== ccar-1 (SAP domain-containing protein), Caenorhabditis elegans [A0A0S4XR43] ==

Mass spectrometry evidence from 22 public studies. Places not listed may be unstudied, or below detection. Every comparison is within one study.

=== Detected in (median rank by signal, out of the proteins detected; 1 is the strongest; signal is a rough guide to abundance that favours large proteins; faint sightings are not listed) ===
• young adult | no. 630 of 4900 (3 studies, 390 to 890)
• gonad | no. 510 of 2500 (1 study)
• whole animal | no. 1000 of 5000 (3 studies)
• embryo | no. 750 of 1900 (1 study)
• dauer larva | no. 970 of 3100 (1 study)
• adult worm | no. 880 of 2100 (1 study)
• larva | no. 1100 of 3300 (1 study)
• whole body | no. 1700 of 5100 (4 studies, 1500 to 2100)
• whole organism | no. 1600 of 4500 (5 studies, 1100 to 2100)
• whole worm | no. 950 of 1400 (1 study)

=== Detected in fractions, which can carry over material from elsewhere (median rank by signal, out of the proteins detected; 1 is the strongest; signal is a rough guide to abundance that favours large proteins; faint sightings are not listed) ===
• whole-animal lysate, soluble fraction | no. 690 of 4000 (1 study)

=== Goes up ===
• single whole adult Caenorhabditis elegans worms; adult day 10 vs adult day 5: 1.7x (n=10)
• insoluble protein aggregates from Caenorhabditis elegans; day 6 vs day 0, wild type: 1.8x (n=3)
• whole adult Caenorhabditis elegans worms fed E. coli HT115; adult day 12 vs adult day 2, both control RNAi: 2.8x (n=5)
• whole day 5 adult Caenorhabditis elegans worms; rpn-6 RNAi vs empty vector RNAi: 2.5x (n=3)
• whole 4-day-old adult Caenorhabditis elegans EG1285 unc-47p::GFP GABAergic reporter worms; 200 µg/mL silica nanoparticles vs water mock control: 1.5x (n=6)

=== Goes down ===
• single whole adult Caenorhabditis elegans worms; adult day 5 vs adult day 1: 1.6x (n=11)
• insoluble fraction of lysate from non-synchronized hsp-17 deletion Caenorhabditis elegans heated at 37 °C; added Sip1 vs no added chaperone: 4.2x (n=4)
• whole adult Caenorhabditis elegans worms fed E. coli HT115; tif-1A RNAi vs control RNAi at adult day 12: 2x (n=5)

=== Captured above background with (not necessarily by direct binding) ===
• antiserum co-immunoprecipitations from lysate of mixed-stage Caenorhabditis elegans worms; Sip1 pull-down vs pre-immune serum control, at 37 °C: 4.2x (n=3)
• antiserum co-immunoprecipitations from lysate of mixed-stage Caenorhabditis elegans worms; Hsp16.2 pull-down vs pre-immune serum control, at 37 °C: 3.8x (n=3)

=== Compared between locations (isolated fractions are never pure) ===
• Caenorhabditis elegans; gonad vs intestine, single-worm tissue: 38x higher (n=6)
• Caenorhabditis elegans; gonad vs intestine, tissue pooled from five worms: 5.5x higher (n=4)